== purH (Bifunctional purine biosynthesis protein PurH), Staphylococcus aureus ==

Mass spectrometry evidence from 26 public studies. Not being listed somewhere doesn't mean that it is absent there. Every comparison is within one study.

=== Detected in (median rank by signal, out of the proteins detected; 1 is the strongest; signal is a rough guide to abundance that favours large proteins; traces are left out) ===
  cultured cells	rank 460 of 1300 (18 studies, middle half 260 to 580)

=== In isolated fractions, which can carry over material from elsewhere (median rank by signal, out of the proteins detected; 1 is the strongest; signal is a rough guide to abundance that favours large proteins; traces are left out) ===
  cultured cells, cytoplasm	rank 38 of 730 (1 study)
  cultured cells, cell surface	rank 140 of 510 (1 study)
  cultured cells, insoluble fraction	rank 160 of 600 (1 study)

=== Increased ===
  ciprofloxacin-resistant Staphylococcus aureus (strain NCTC 8325 background) | A549 cell infection environment vs TSB medium | 31-fold (n=3)
  ciprofloxacin-sensitive Staphylococcus aureus (strain NCTC 8325 background) | A549 cell infection environment vs TSB medium | 8.8-fold (n=3)
  Staphylococcus aureus USA300 JE2 strains grown in Mueller-Hinton broth | monensin-resistant mutant 1 vs susceptible parent strain | 5.4-fold (n=2)
  Staphylococcus aureus USA300 JE2 strains grown in Mueller-Hinton broth | monensin-resistant mutant 2 vs susceptible parent strain | 2.6-fold (n=2)
  Staphylococcus aureus USA300 JE2 strains grown in Mueller-Hinton broth | monensin-resistant mutant 3 vs susceptible parent strain | 2.5-fold (n=2)
  Staphylococcus aureus USA300 JE2 strains grown in Mueller-Hinton broth | monensin-resistant mutant 4 vs susceptible parent strain | 2.7-fold (n=2)
  Staphylococcus aureus USA300 JE2 cultures in BHI broth | cefazolin (16 µg/mL) vs untreated | 8-fold (n=3)
  Staphylococcus aureus JE2 (MRSA) cultures grown on agar | growth in milk vs growth on bovine serum | 1.7-fold (n=5)
  Staphylococcus aureus NCTC 8325 bacteria adhered to 3D-printed Ti-6Al-4V ELI surfaces for 8 h | TiO2 nanotube surface vs plain 3D-printed titanium surface | 21-fold (n=3)

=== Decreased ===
  Staphylococcus aureus strain BPH2760 cultured cells | pooled human serum (2 h) vs RPMI 1640 medium (2 h) | 2.6-fold (n=6)
  Staphylococcus aureus strain BPH2819 cultured cells | pooled human serum (2 h) vs RPMI 1640 medium (2 h) | 6.8-fold (n=6)
  secreted proteins (TCA-precipitated culture supernatant) of Staphylococcus aureus USA300 LAC grown in TSB for 15 h | xdrA mutant vs wild type, stationary phase (15 h) | 2-fold (n=3)
  S. aureus Newman cultured in TSB | crizotinib (0.5x MIC, 2 h) vs untreated | 1.8-fold (n=3)
  ciprofloxacin-resistant Staphylococcus aureus (strain NCTC 8325 background) vs ciprofloxacin-sensitive Staphylococcus aureus (strain NCTC 8325 background) | ciprofloxacin-resistant vs ciprofloxacin-sensitive strain, both in TSB medium | 2.1-fold (n=3)
  Staphylococcus aureus NCTC 8325 cultures in exponential growth phase | 3.13 µM I16 vs DMSO, exponential phase | 2.1-fold (n=3)
  Staphylococcus aureus NCTC 8325 cultures in stationary growth phase | 3.13 µM I16 vs DMSO, stationary phase | 2.5-fold (n=3)
  Staphylococcus aureus USA300 LAC wild-type cells grown in TSB | 500 µM 2,2-dipyridyl (6 h) vs untreated | 9.6-fold (n=3)
  Staphylococcus aureus USA300 Lac (JE2) cells | 6 µM L15 (5 h) vs DMSO | 3-fold (n=4)
  Staphylococcus aureus JE2 (MRSA) cultures grown on agar | growth on bovine serum vs growth on BHI | 1.9-fold (n=5)